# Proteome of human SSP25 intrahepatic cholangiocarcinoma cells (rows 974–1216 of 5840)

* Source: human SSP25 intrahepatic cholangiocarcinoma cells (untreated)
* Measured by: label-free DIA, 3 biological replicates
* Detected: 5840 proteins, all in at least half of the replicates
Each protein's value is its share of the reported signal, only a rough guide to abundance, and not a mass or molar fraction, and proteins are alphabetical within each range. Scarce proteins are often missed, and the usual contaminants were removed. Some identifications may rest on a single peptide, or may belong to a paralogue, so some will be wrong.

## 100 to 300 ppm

| Gene | Accession | Name |
| --- | --- | --- |
| ABCD3 | P28288 | ATP-binding cassette sub-family D member 3 |
| ABI1 | Q8IZP0 | Abl interactor 1 |
| ACSL4 | O60488 | Long-chain-fatty-acid--CoA ligase 4 |
| ACTL6A | O96019 | Actin-like protein 6A |
| AFG3L2 | Q9Y4W6 | Mitochondrial inner membrane m-AAA protease component AFG3L2 |
| AK4 | P27144 | Adenylate kinase 4, mitochondrial |
| AKR1C2 | P52895 | Aldo-keto reductase family 1 member C2 |
| ANAPC15 | P60006 | Anaphase-promoting complex subunit 15 |
| ANLN | Q9NQW6 | Anillin |
| ANXA3 | P12429 | Annexin A3 |
| API5 | Q9BZZ5 | Apoptosis inhibitor 5 |
| APMAP | Q9HDC9 | Adipocyte plasma membrane-associated protein |
| ARHGAP1 | Q07960 | Rho GTPase-activating protein 1 |
| ARHGAP17 | Q68EM7 | Rho GTPase-activating protein 17 |
| ARMC9 | Q7Z3E5 | LisH domain-containing protein ARMC9 |
| ARPC1B | O15143 | Actin-related protein 2/3 complex subunit 1B |
| ASPH | Q12797 | Aspartyl/asparaginyl beta-hydroxylase |
| ATAD3B | Q5T9A4 | ATPase family AAA domain-containing protein 3B |
| ATP6V1H | Q9UI12 | V-type proton ATPase subunit H |
| BAIAP2 | Q9UQB8 | BAR/IMD domain-containing adapter protein 2 |
| BANF1 | O75531 | Barrier-to-autointegration factor |
| BLTP3A | Q6BDS2 | Bridge-like lipid transfer protein family member 3A |
| BTF3 | P20290 | Transcription factor BTF3 |
| CAVIN3 | Q969G5 | Caveolae-associated protein 3 |
| CCAR2 | Q8N163 | Cell cycle and apoptosis regulator protein 2 |
| CDKN2AIPNL | Q96HQ2 | CDKN2AIP N-terminal-like protein |
| CDO1 | Q16878 | Cysteine dioxygenase type 1 |
| CHMP6 | I3L3E4 | Charged multivesicular body protein 6 |
| CKAP5 | Q14008 | Cytoskeleton-associated protein 5 |
| CLPX | O76031 | ATP-dependent clpX-like chaperone, mitochondrial |
| CLTA | P09496 | Clathrin light chain A |
| CLUH | O75153 | Clustered mitochondria protein homolog |
| CNDP2 | Q96KP4 | Cytosolic non-specific dipeptidase |
| CNN3 | Q15417 | Calponin-3 |
| CNOT1 | A5YKK6 | CCR4-NOT transcription complex subunit 1 |
| COMT | P21964 | Catechol O-methyltransferase |
| COPB1 | P53618 | Coatomer subunit beta |
| COX6B1 | P14854 | Cytochrome c oxidase subunit 6B1 |
| CPSF1 | Q10570 | Cleavage and polyadenylation specificity factor subunit 1 |
| CPSF6 | Q16630 | Cleavage and polyadenylation specificity factor subunit 6 |
| CRADD | P78560 | Death domain-containing protein CRADD |
| CRTAP | O75718 | Cartilage-associated protein |
| CSRP1 | P21291 | Cysteine and glycine-rich protein 1 |
| CSTF2 | P33240 | Cleavage stimulation factor subunit 2 |
| CTNNBL1 | Q8WYA6 | Beta-catenin-like protein 1 |
| CTSZ | Q9UBR2 | Cathepsin Z |
| CYP4F11 | Q9HBI6 | Cytochrome P450 4F11 |
| DAD1 | P61803 | Dolichyl-diphosphooligosaccharide--protein glycosyltransferase subunit DAD1 |
| DBT | P11182 | Lipoamide acyltransferase component of branched-chain alpha-keto acid dehydrogenase complex, mitochondrial |
| DCTN5 | Q9BTE1 | Dynactin subunit 5 |
| DDX50 | Q9BQ39 | ATP-dependent RNA helicase DDX50 |
| DECR1 | Q16698 | 2,4-dienoyl-CoA reductase [(3E)-enoyl-CoA-producing], mitochondrial |
| DEGS1 | O15121 | Sphingolipid delta(4)-desaturase DES1 |
| DENND2A | Q9ULE3 | DENN domain-containing protein 2A |
| DHX15 | O43143 | ATP-dependent RNA helicase DHX15 |
| DLAT | P10515 | Dihydrolipoyllysine-residue acetyltransferase component of pyruvate dehydrogenase complex, mitochondrial |
| DLD | P09622 | Dihydrolipoyl dehydrogenase, mitochondrial |
| DNAJB1 | P25685 | DnaJ homolog subfamily B member 1 |
| EBP | Q15125 | 3-beta-hydroxysteroid-Delta(8),Delta(7)-isomerase |
| ECH1 | Q13011 | Delta(3,5)-Delta(2,4)-dienoyl-CoA isomerase, mitochondrial |
| ECHDC3 | Q96DC8 | Enoyl-CoA hydratase domain-containing protein 3, mitochondrial |
| ECPAS | Q5VYK3 | Proteasome adapter and scaffold protein ECM29 |
| EIF2B5 | Q13144 | Translation initiation factor eIF2B subunit epsilon |
| EIF3M | Q7L2H7 | Eukaryotic translation initiation factor 3 subunit M |
| EIF5B | O60841 | Eukaryotic translation initiation factor 5B |
| ELOB | Q15370 | Elongin-B |
| ELOC | Q15369 | Elongin-C |
| ELOVL5 | Q9NYP7 | Very long chain fatty acid elongase 5 |
| EMG1 | Q92979 | Ribosomal RNA small subunit methyltransferase NEP1 |
| ENO2 | P09104 | Gamma-enolase |
| EPHX1 | P07099 | Epoxide hydrolase 1 |
| ESYT1 | Q9BSJ8 | Extended synaptotagmin-1 |
| EXOSC10 | Q01780 | Exosome complex component 10 |
| EXOSC2 | Q13868 | Exosome complex component RRP4 |
| EXOSC6 | Q5RKV6 | Exosome complex component MTR3 |
| FAM120A | Q9NZB2 | Constitutive coactivator of PPAR-gamma-like protein 1 |
| FBL | P22087 | rRNA 2'-O-methyltransferase fibrillarin |
| FEN1 | P39748 | Flap endonuclease 1 |
| FKBP10 | Q96AY3 | Peptidyl-prolyl cis-trans isomerase FKBP10 |
| FRG1 | Q14331 | Protein FRG1 |
| FUBP3 | Q96I24 | Far upstream element-binding protein 3 |
| G3BP2 | Q9UN86 | Ras GTPase-activating protein-binding protein 2 |
| GET4 | Q7L5D6 | Golgi to ER traffic protein 4 homolog |
| GIGYF2 | Q6Y7W6 | GRB10-interacting GYF protein 2 |
| GLOD4 | Q9HC38 | Glyoxalase domain-containing protein 4 |
| GNAS | P63092 | Guanine nucleotide-binding protein G(s) subunit alpha isoforms short |
| GPD2 | P43304 | Glycerol-3-phosphate dehydrogenase, mitochondrial |
| GSN | P06396 | Gelsolin |
| HADH | Q16836 | Hydroxyacyl-coenzyme A dehydrogenase, mitochondrial |
| HADHB | P55084 | Trifunctional enzyme subunit beta, mitochondrial |
| HCFC1 | A6NEM2 | Host cell factor 1 |
| HDAC2 | Q92769 | Histone deacetylase 2 |
| HEXB | P07686 | Beta-hexosaminidase subunit beta |
| HGH1 | Q9BTY7 | Protein HGH1 homolog |
| HINT3 | Q9NQE9 | Adenosine 5'-monophosphoramidase HINT3 |
| HK2 | P52789 | Hexokinase-2 |
| HMGA1 | P17096 | High mobility group protein HMG-I/HMG-Y |
| HMGN5 | P82970 | High mobility group nucleosome-binding domain-containing protein 5 |
| HMOX1 | P09601 | Heme oxygenase 1 |
| HNRNPUL1 | Q9BUJ2 | Heterogeneous nuclear ribonucleoprotein U-like protein 1 |
| HSD17B12 | Q53GQ0 | Very-long-chain 3-oxoacyl-CoA reductase |
| HSP90AA4P | Q58FG1 | Putative heat shock protein HSP 90-alpha A4 |
| IGF2R | P11717 | Cation-independent mannose-6-phosphate receptor |
| IK | Q13123 | Protein Red |
| INF2 | Q27J81 | Inverted formin-2 |
| KYAT3 | Q6YP21 | Kynurenine--oxoglutarate transaminase 3 |
| L3HYPDH | Q96EM0 | Trans-3-hydroxy-L-proline dehydratase |
| LAMB1 | P07942 | Laminin subunit beta-1 |
| LAMTOR1 | Q6IAA8 | Ragulator complex protein LAMTOR1 |
| LARP1 | Q6PKG0 | La-related protein 1 |
| LIMA1 | Q9UHB6 | LIM domain and actin-binding protein 1 |
| LMAN1 | P49257 | Protein ERGIC-53 |
| LMNB1 | P20700 | Lamin-B1 |
| LRBA | P50851 | Lipopolysaccharide-responsive and beige-like anchor protein |
| LRRC40 | Q9H9A6 | Leucine-rich repeat-containing protein 40 |
| LSM4 | Q9Y4Z0 | U6 snRNA-associated Sm-like protein LSm4 |
| LSM8 | O95777 | U6 snRNA-associated Sm-like protein LSm8 |
| MACF1 | H3BPE1 | Microtubule-actin cross-linking factor 1, isoforms 1/2/3/5 |
| MAPKAP1 | Q9BPZ7 | Target of rapamycin complex 2 subunit MAPKAP1 |
| MCM2 | P49736 | DNA replication licensing factor MCM2 |
| MCTS1 | Q9ULC4 | Malignant T-cell-amplified sequence 1 |
| MEA1 | Q16626 | Male-enhanced antigen 1 |
| METAP1 | P53582 | Methionine aminopeptidase 1 |
| METAP2 | P50579 | Methionine aminopeptidase 2 |
| MOB1A | Q9H8S9 | MOB kinase activator 1A |
| MOGS | Q13724 | Mannosyl-oligosaccharide glucosidase |
| MRPL1 | Q9BYD6 | Large ribosomal subunit protein uL1m |
| MRPL10 | Q7Z7H8 | Large ribosomal subunit protein uL10m |
| MRPL11 | Q9Y3B7 | Large ribosomal subunit protein uL11m |
| MRPL39 | Q9NYK5 | Large ribosomal subunit protein mL39 |
| MTHFD1L | Q6UB35 | Monofunctional C1-tetrahydrofolate synthase, mitochondrial |
| NAE1 | Q13564 | NEDD8-activating enzyme E1 regulatory subunit |
| NDRG3 | Q9UGV2 | Protein NDRG3 |
| NDUFA13 | Q9P0J0 | NADH dehydrogenase [ubiquinone] 1 alpha subcomplex subunit 13 |
| NEDD8 | Q15843 | Ubiquitin-like protein NEDD8 |
| NHERF1 | O14745 | Na(+)/H(+) exchange regulatory cofactor NHE-RF1 |
| NIPSNAP2 | O75323 | Protein NipSnap homolog 2 |
| NME2 | P22392 | Nucleoside diphosphate kinase B |
| NOB1 | Q9ULX3 | RNA-binding protein NOB1 |
| NOC3L | Q8WTT2 | Nucleolar complex protein 3 homolog |
| NSUN7 | Q8NE18 | Putative methyltransferase NSUN7 |
| NT5C3A | Q9H0P0 | Cytosolic 5'-nucleotidase 3A |
| NUP214 | P35658 | Nuclear pore complex protein Nup214 |
| OAS3 | Q9Y6K5 | 2'-5'-oligoadenylate synthase 3 |
| OGDH | Q02218 | 2-oxoglutarate dehydrogenase complex component E1 |
| OR4D9 | Q8NGE8 | Olfactory receptor 4D9 |
| P3H1 | Q32P28 | Prolyl 3-hydroxylase 1 |
| PAFAH1B2 | P68402 | Platelet-activating factor acetylhydrolase IB subunit alpha2 |
| PDCD6 | O75340 | Programmed cell death protein 6 |
| PDHB | P11177 | Pyruvate dehydrogenase E1 component subunit beta, mitochondrial |
| PFN2 | C9J0J7 | Profilin |
| PGM1 | P36871 | Phosphoglucomutase-1 |
| PICALM | Q13492 | Phosphatidylinositol-binding clathrin assembly protein |
| PKN2 | Q16513 | Serine/threonine-protein kinase N2 |
| PLOD3 | O60568 | Multifunctional procollagen lysine hydroxylase and glycosyltransferase LH3 |
| PML | P29590 | Protein PML |
| POLDIP2 | Q9Y2S7 | Polymerase delta-interacting protein 2 |
| PPP1CA | P62136 | Serine/threonine-protein phosphatase PP1-alpha catalytic subunit |
| PPP1R12A | O14974 | Protein phosphatase 1 regulatory subunit 12A |
| PPP1R18 | Q6NYC8 | Phostensin |
| PREP | P48147 | Prolyl endopeptidase |
| PRPF31 | Q8WWY3 | U4/U6 small nuclear ribonucleoprotein Prp31 |
| PRPF6 | O94906 | Pre-mRNA-processing factor 6 |
| PSMA4 | P25789 | Proteasome subunit alpha type-4 |
| PSMB1 | P20618 | Proteasome subunit beta type-1 |
| PSMB3 | P49720 | Proteasome subunit beta type-3 |
| PSMB7 | Q99436 | Proteasome subunit beta type-7 |
| PSMB9 | P28065 | Proteasome subunit beta type-9 |
| PSMC3 | P17980 | 26S proteasome regulatory subunit 6A |
| PSMD8 | R4GMR5 | 26S proteasome non-ATPase regulatory subunit 8 |
| PSMF1 | Q92530 | Proteasome inhibitor PI31 subunit |
| PWP1 | Q13610 | Periodic tryptophan protein 1 homolog |
| PYCR1 | P32322 | Pyrroline-5-carboxylate reductase 1, mitochondrial |
| QTRT1 | Q9BXR0 | Queuine tRNA-ribosyltransferase catalytic subunit 1 |
| R3HDM4 | Q96D70 | R3H domain-containing protein 4 |
| RAB14 | P61106 | Ras-related protein Rab-14 |
| RAB34 | Q9BZG1 | Ras-related protein Rab-34 |
| RALY | Q9UKM9 | RNA-binding protein Raly |
| RBM4 | Q9BWF3 | RNA-binding protein 4 |
| RBM43 | Q6ZSC3 | RNA-binding protein 43 |
| RBMS1 | P29558 | RNA-binding motif, single-stranded-interacting protein 1 |
| RETREG3 | Q86VR2 | Reticulophagy regulator 3 |
| RPL15 | P61313 | Large ribosomal subunit protein eL15 |
| RPL17 | P18621 | Large ribosomal subunit protein uL22 |
| RPL34 | P49207 | Large ribosomal subunit protein eL34 |
| RPRD1B | Q9NQG5 | Regulation of nuclear pre-mRNA domain-containing protein 1B |
| RPS28 | P62857 | Small ribosomal subunit protein eS28 |
| RRAGB/RRAGA | Q5VZM2 | Ras-related GTP-binding protein B |
| S100A3 | P33764 | Protein S100-A3 |
| SAFB2 | Q14151 | Scaffold attachment factor B2 |
| SAG | P10523 | S-arrestin |
| SAR1A | Q9NR31 | Small COPII coat GTPase SAR1A |
| SAR1B | Q9Y6B6 | Small COPII coat GTPase SAR1B |
| SBDS | Q9Y3A5 | Ribosome maturation protein SBDS |
| SEC63 | Q9UGP8 | Translocation protein SEC63 homolog |
| SEPTIN11 | Q9NVA2 | Septin-11 |
| SEPTIN7 | Q16181 | Septin-7 |
| SERPINB1 | P30740 | Leukocyte elastase inhibitor |
| SF3A3 | Q12874 | Splicing factor 3A subunit 3 |
| SF3B5 | Q9BWJ5 | Splicing factor 3B subunit 5 |
| SMARCA5 | O60264 | SWI/SNF-related matrix-associated actin-dependent regulator of chromatin subfamily A member 5 |
| SNRNP70 | P08621 | U1 small nuclear ribonucleoprotein 70 kDa |
| SNRPB | P14678 | Small nuclear ribonucleoprotein-associated proteins B and B' |
| SNX3 | O60493 | Sorting nexin-3 |
| SNX9 | Q9Y5X1 | Sorting nexin-9 |
| SQOR | Q9Y6N5 | Sulfide:quinone oxidoreductase, mitochondrial |
| SRP68 | Q9UHB9 | Signal recognition particle subunit SRP68 |
| SRPK1 | Q96SB4 | SRSF protein kinase 1 |
| SRPRA | P08240 | Signal recognition particle receptor subunit alpha |
| SRSF4 | Q08170 | Serine/arginine-rich splicing factor 4 |
| SSB | P05455 | Lupus La protein |
| SUMO3/SUMO2 | P55854 | Small ubiquitin-related modifier 3 |
| TCERG1 | O14776 | Transcription elongation regulator 1 |
| TCOF1 | Q13428 | Treacle protein |
| TES | Q9UGI8 | Testin |
| TFG | A0A6Q8PF40 | Protein TFG |
| THOP1 | P52888 | Thimet oligopeptidase |
| TIAL1 | Q01085 | Nucleolysin TIAR |
| TK1 | P04183 | Thymidine kinase, cytosolic |
| TMSB15A/TMSB15B | P0CG34 | Thymosin beta-15A |
| TNPO3 | Q9Y5L0 | Transportin-3 |
| TOMM70 | O94826 | Mitochondrial import receptor subunit TOM70 |
| TOP2B | Q02880 | DNA topoisomerase 2-beta |
| TP53BP1 | Q12888 | TP53-binding protein 1 |
| TRIOBP | Q9H2D6 | TRIO and F-actin-binding protein |
| TSR1 | Q2NL82 | Pre-rRNA-processing protein TSR1 homolog |
| TTLL12 | Q14166 | Tubulin--tyrosine ligase-like protein 12 |
| TUBA3C/TUBA3D | P0DPH7 | Tubulin alpha-3C chain |
| TWF1 | Q12792 | Twinfilin-1 |
| TWF2 | Q6IBS0 | Twinfilin-2 |
| TXNL1 | O43396 | Thioredoxin-like protein 1 |
| U2AF2 | P26368 | Splicing factor U2AF 65 kDa subunit |
| UBA2 | Q9UBT2 | SUMO-activating enzyme subunit 2 |
| UBE2M | P61081 | NEDD8-conjugating enzyme Ubc12 |
| UBQLN2 | Q9UHD9 | Ubiquilin-2 |
| UCHL5 | Q9Y5K5 | Ubiquitin carboxyl-terminal hydrolase isozyme L5 |
| UFL1 | O94874 | E3 UFM1-protein ligase 1 |
| UQCRC1 | P31930 | Cytochrome b-c1 complex subunit 1, mitochondrial |
| USP7 | Q93009 | Ubiquitin carboxyl-terminal hydrolase 7 |
| VDAC3 | Q9Y277 | Non-selective voltage-gated ion channel VDAC3 |
| YWHAH | Q04917 | 14-3-3 protein eta |
| ZCCHC8 | Q6NZY4 | Zinc finger CCHC domain-containing protein 8 |
| ZNRD2 | O60232 | Protein ZNRD2 |